== Neurospora crassa tripeptidyl-peptidase II (NCU08418) ==

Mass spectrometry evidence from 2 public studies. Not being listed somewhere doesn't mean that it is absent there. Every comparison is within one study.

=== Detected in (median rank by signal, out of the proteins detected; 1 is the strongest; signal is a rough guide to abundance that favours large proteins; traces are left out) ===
- conidia: #260 of 3600 (1 study)
- mycelium: #330 of 3600 (1 study)
- cultured cells: #1200 of 3600 (1 study)